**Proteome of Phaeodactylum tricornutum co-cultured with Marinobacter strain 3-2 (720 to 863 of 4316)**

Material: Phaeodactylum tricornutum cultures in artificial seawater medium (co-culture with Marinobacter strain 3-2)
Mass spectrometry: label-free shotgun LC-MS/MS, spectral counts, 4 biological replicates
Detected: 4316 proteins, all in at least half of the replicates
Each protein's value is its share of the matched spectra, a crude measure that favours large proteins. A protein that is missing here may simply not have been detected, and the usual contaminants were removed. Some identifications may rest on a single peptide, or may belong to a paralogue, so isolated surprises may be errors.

Phatr3_J47134.p1 Predicted protein {ECO:0000313 | 0.038%
Phatr3_J34582.p1 Predicted protein {ECO:0000313 | 0.038%
Phatr3_J49897.p1 Predicted protein {ECO:0000313 | 0.038%
atpE ATP synthase epsilon chain, chloroplastic | 0.038%
LHCF1 Fucoxanthin-chlorophyll a-c binding protein A, chloroplastic | 0.038%
Phatr3_J12373.p1 Predicted protein {ECO:0000313 | 0.038%
SMP1 Metalloprotease {ECO:0000313 | 0.038%
rps4 Small ribosomal subunit protein uS4c | 0.037%
RAN1 Predicted protein {ECO:0000313 | 0.037%
atpH ATP synthase subunit c, chloroplastic | 0.037%
Phatr3_J44423.p1 Predicted protein {ECO:0000313 | 0.037%
Phatr3_J22974.p1 Acetyl-coenzyme A synthetase {ECO:0000256 | 0.037%
Phatr3_J3171.p1 Predicted protein {ECO:0000313 | 0.037%
rpl11 Large ribosomal subunit protein uL11c | 0.037%
Phatr3_EG01174.p1 | 0.037%
Phatr3_J23371.p1 Predicted protein {ECO:0000313 | 0.037%
Phatr3_draftJ552.p1 Predicted protein {ECO:0000313 | 0.037%
Phatr3_J48767.p1 Predicted protein {ECO:0000313 | 0.037%
Phatr3_J48524.p1 Predicted protein {ECO:0000313 | 0.037%
Phatr3_EG02552.p1 Ribosomal protein L19 {ECO:0000256 | 0.037%
Phatr3_J40158.p1 Predicted protein {ECO:0000313 | 0.037%
Phatr3_J50175.p1 Predicted protein {ECO:0000313 | 0.037%
Phatr3_J20948.p1 Predicted protein {ECO:0000313 | 0.037%
Phatr3_EG00875.p1 | 0.037%
Phatr3_J47178.p1 Predicted protein {ECO:0000313 | 0.037%
Phatr3_EG02312.p1 Predicted protein {ECO:0000313 | 0.036%
Phatr3_J4266.p1 Predicted protein {ECO:0000313 | 0.036%
rpl2 Large ribosomal subunit protein uL2c | 0.036%
Phatr3_J38124.p1 Predicted protein {ECO:0000313 | 0.036%
Phatr3_J21513.p1 Predicted protein {ECO:0000313 | 0.036%
Phatr3_J17846.p1 Predicted protein {ECO:0000313 | 0.036%
Phatr3_J48918.p1 Predicted protein {ECO:0000313 | 0.036%
rps6 Small ribosomal subunit protein bS6c | 0.036%
Phatr3_J17332.p1 Predicted protein {ECO:0000313 | 0.036%
Phatr3_J25714.p1 Ribosomal protein L15 {ECO:0000256 | 0.036%
Phatr3_J15138.p1 Predicted protein {ECO:0000313 | 0.036%
FABFA 3-oxoacyl- | 0.036%
Phatr3_EG02322.p1 Predicted protein {ECO:0000313 | 0.036%
AAT_1 Aspartate transaminase {ECO:0000313 | 0.036%
Phatr3_EG02041.p1 | 0.036%
TRX-H2 Thioredoxin h {ECO:0000313 | 0.036%
Phatr3_J47828.p1 Predicted protein {ECO:0000313 | 0.036%
Phatr3_J30977.p1 | 0.036%
PMM1 Phosphomannomutase {ECO:0000256 | 0.036%
Phatr3_EG02290.p1 Predicted protein {ECO:0000313 | 0.036%
Phatr3_J48726.p1 Predicted protein {ECO:0000313 | 0.036%
UNC18 Predicted protein {ECO:0000313 | 0.036%
Phatr3_J49879.p1 Predicted protein {ECO:0000313 | 0.036%
Phatr3_EG01852.p1 | 0.036%
Phatr3_J35556.p1 Predicted protein {ECO:0000313 | 0.036%
GLXI Lactyolglutathione lyase {ECO:0000313 | 0.036%
Phatr3_J46766.p1 Predicted protein {ECO:0000313 | 0.036%
CLC Predicted protein {ECO:0000313 | 0.036%
Phatr3_EG02638.p1 Proteasome subunit alpha type {ECO:0000256 | 0.035%
Phatr3_J12004.p1 Predicted protein {ECO:0000313 | 0.035%
Phatr3_J48728.p1 Predicted protein {ECO:0000313 | 0.035%
Phatr3_EG00749.p1 | 0.035%
Phatr3_J29177.p1 Predicted protein {ECO:0000313 | 0.035%
Phatr3_J29967.p1 Predicted protein {ECO:0000313 | 0.035%
Phatr3_EG02174.p1 | 0.035%
PPO Protoporphyrinogen oxidase {ECO:0000313 | 0.035%
Phatr3_J48306.p1 Predicted protein {ECO:0000313 | 0.035%
BGS1 Predicted protein {ECO:0000313 | 0.035%
NDK2 Nucleoside diphosphate kinase {ECO:0000256 | 0.035%
Phatr3_J45297.p1 Predicted protein {ECO:0000313 | 0.035%
Phatr3_J34538.p1 Predicted protein {ECO:0000313 | 0.034%
Phatr3_J14995.p1 Predicted protein {ECO:0000313 | 0.034%
Phatr3_J54873.p1 Metacaspase {ECO:0000313 | 0.034%
Phatr3_J30003.p1 Predicted protein {ECO:0000313 | 0.034%
Phatr3_J37131.p1 Predicted protein {ECO:0000313 | 0.034%
Phatr3_J15374.p1 Predicted protein {ECO:0000313 | 0.034%
ZDS Zeta-carotene desaturase {ECO:0000313 | 0.034%
Phatr3_J44383.p1 Predicted protein {ECO:0000313 | 0.034%
TPT1 Triose phosphate/phosphate translocator {ECO:0000313 | 0.034%
2785632672 Ga0264245_3945 translation elongation factor 1A (EF-1A/EF-Tu) from Marinobacter sp. | 0.034%
Phatr3_J47283.p1 Predicted protein {ECO:0000313 | 0.034%
Phatr3_J23444.p1 Predicted protein {ECO:0000313 | 0.034%
Phatr3_J16074.p1 Predicted protein {ECO:0000313 | 0.034%
Phatr3_J16391.p1 Predicted protein {ECO:0000313 | 0.034%
Phatr3_J45797.p1 Predicted protein {ECO:0000313 | 0.034%
Phatr3_J13382.p1 Predicted protein {ECO:0000313 | 0.034%
Phatr3_EG00373.p1 | 0.034%
Phatr3_EG02335.p1 Myosin 29 {ECO:0000313 | 0.034%
Phatr3_EG01598.p1 | 0.034%
Phatr3_J32261.p1 Predicted protein {ECO:0000313 | 0.034%
Phatr3_J44756.p1 Predicted protein {ECO:0000313 | 0.034%
Phatr3_EG02223.p1 Predicted protein {ECO:0000313 | 0.034%
Phatr3_J50546.p1 Predicted protein {ECO:0000313 | 0.034%
Phatr3_J40199.p1 Predicted protein {ECO:0000313 | 0.034%
Phatr3_J50451.p1 Predicted protein {ECO:0000313 | 0.033%
PDS-LIKE1 PDS-like 1, phytoene desaturase-like protein, phytoene dehydrogenase-like protein {ECO:0000313 | 0.033%
Phatr3_J43657.p1 Predicted protein {ECO:0000313 | 0.033%
Phatr3_J45609.p1 Predicted protein {ECO:0000313 | 0.033%
Phatr3_EG02346.p1 Predicted protein {ECO:0000313 | 0.033%
Phatr3_J42426.p1 Predicted protein {ECO:0000313 | 0.033%
Phatr3_J18036.p1 Predicted protein {ECO:0000313 | 0.033%
Phatr3_J46612.p1 Predicted protein {ECO:0000313 | 0.033%
Phatr3_J45947.p1 Predicted protein {ECO:0000313 | 0.033%
Phatr3_J16430.p1 Predicted protein {ECO:0000313 | 0.033%
Phatr3_J52316.p1 Aspartokinase {ECO:0000256 | 0.033%
Phatr3_J42990.p1 Predicted protein {ECO:0000313 | 0.033%
Phatr3_J49056.p1 Predicted protein {ECO:0000313 | 0.033%
Phatr3_J48278.p1 Putative uncharacterized protein {ECO:0000313 | 0.033%
Phatr3_J25204.p1 Predicted protein {ECO:0000313 | 0.033%
Phatr3_J47067.p1 Predicted protein {ECO:0000313 | 0.033%
Phatr3_EG01738.p1 | 0.033%
Phatr3_J16537.p1 Predicted protein {ECO:0000313 | 0.033%
PSP Phosphoserine phosphatase {ECO:0000313 | 0.033%
Phatr3_J49523.p1 Predicted protein {ECO:0000313 | 0.033%
Phatr3_EG02640.p1 Predicted protein {ECO:0000313 | 0.033%
Phatr3_J49764.p1 Predicted protein {ECO:0000313 | 0.033%
Phatr3_J42757.p1 Predicted protein {ECO:0000313 | 0.033%
Phatr3_J52108.p1 | 0.033%
Phatr3_J11722.p1 Predicted protein {ECO:0000313 | 0.033%
Phatr3_J13047.p1 Adenylyl cyclase-associated protein {ECO:0000256 | 0.033%
Phatr3_J27125.p1 Predicted protein {ECO:0000313 | 0.032%
atpF ATP synthase subunit b, chloroplastic | 0.032%
CAT2 Carnitine o-acetyltransferase {ECO:0000313 | 0.032%
Phatr3_EG02503.p1 Predicted protein {ECO:0000313 | 0.032%
RPN5 Regulatory proteasome non-atpase subunit 5 {ECO:0000313 | 0.032%
Phatr3_J30572.p1 | 0.032%
Phatr3_J45592.p1 2-hydroxyacid dehydrogenase {ECO:0000313 | 0.032%
Phatr3_J45040.p1 | 0.032%
Phatr3_EG02122.p1 | 0.032%
Phatr3_EG02518.p1 | 0.032%
Phatr3_J25752.p1 Predicted protein {ECO:0000313 | 0.032%
Phatr3_J54979.p1 Predicted protein {ECO:0000313 | 0.032%
Phatr3_J54536.p1 Predicted protein {ECO:0000313 | 0.032%
Phatr3_J15689.p1 Predicted protein {ECO:0000313 | 0.032%
Phatr3_J5668.p1 Peptidyl-prolyl cis-trans isomerase {ECO:0000256 | 0.032%
Phatr3_EG02076.p1 | 0.032%
Phatr3_J11441.p1 DNA-directed RNA polymerase {ECO:0000256 | 0.032%
RPN8 Regulatory proteasome non-atpase subunit 8 {ECO:0000313 | 0.032%
Phatr3_J46880.p1 Predicted protein {ECO:0000313 | 0.032%
SNAP Predicted protein {ECO:0000313 | 0.032%
Phatr3_J36175.p1 Predicted protein {ECO:0000313 | 0.032%
Phatr3_J46502.p1 Predicted protein {ECO:0000313 | 0.032%
Phatr3_J48359.p1 Predicted protein {ECO:0000313 | 0.032%
Phatr3_J54834.p1 Dehydrogenase {ECO:0000313 | 0.032%
YP_874449.1 phenylalanine tRNA synthetase (chloroplast) | 0.032%
Phatr3_J49114.p1 Predicted protein {ECO:0000313 | 0.032%
TRPB Tryptophan synthase, beta chain {ECO:0000313 | 0.032%
Phatr3_J33768.p1 Predicted protein {ECO:0000313 | 0.032%
Phatr3_J15595.p1 Predicted protein {ECO:0000313 | 0.032%